Plasmodium falciparum PF3D7_1008800 – Nucleolar protein 5, putative

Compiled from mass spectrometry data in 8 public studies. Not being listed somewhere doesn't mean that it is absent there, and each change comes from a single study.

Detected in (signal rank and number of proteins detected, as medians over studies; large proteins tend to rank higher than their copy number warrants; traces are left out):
- gametocytes [rank 340 of 4300 (1 study)]
- asexual blood stage (Plasmodium falciparum with Homo sapiens) [rank 650 of 5900 (1 study)]
- cultured cells [rank 700 of 3800 (2 studies, 380 to 1000)]
- cultured cells (Plasmodium falciparum with Homo sapiens) [rank 950 of 2500 (1 study)]
- stage V gametocytes [rank 1500 of 2300 (1 study)]

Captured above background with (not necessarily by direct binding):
- PHD2-GFP pull-down vs control beads [GFP-trap pull-downs from nuclear extract of mixed-stage asexual Plasmodium falciparum 3D7 parasites]: 5.5× (n=4)
- PF3D7_0306100-GFP pull-down vs control beads [GFP-trap pull-downs from nuclear extract of mixed-stage asexual Plasmodium falciparum 3D7 parasites]: 4.8× (n=4)
- Md1-TurboID with biotin vs untagged wild type [streptavidin pull-downs from Plasmodium falciparum NF54 gametocytes]: 2.2× (n=3)
- GEXP15-HA-GFP IP vs parental strain IP [anti-GFP immunoprecipitates from soluble extracts of Plasmodium falciparum 3D7 late trophozoites and schizonts]: 3.4× (n=3)